Sus scrofa NP_001231332.1 (electron transfer flavoprotein subunit alpha, mitochondrial)

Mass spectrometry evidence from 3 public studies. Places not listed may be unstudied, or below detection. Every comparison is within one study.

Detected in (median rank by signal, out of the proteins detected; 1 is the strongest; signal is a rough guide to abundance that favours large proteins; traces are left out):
heart  rank 98 of 1300 (2 studies, 80 to 120)
skeletal muscle (thigh)  rank 130 of 1700 (1 study)
skeletal muscle (upper arm)  rank 130 of 1600 (1 study)
skeletal muscle  rank 180 of 1800 (2 studies, 180 to 190)
biceps femoris muscle  rank 180 of 910 (1 study)
triceps brachii muscle  rank 190 of 950 (1 study)
muscle satellite cells  rank 520 of 2700 (1 study)

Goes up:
differentiated vs proliferating, DMD, in satellite cells isolated from skeletal muscle of 3-day-old pigs and expanded in culture: 1.6× (n=4)

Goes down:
DMD exon 52 deletion vs wild type, younger than 1 week, in skeletal muscle of domestic pigs: 1.9× (n=4)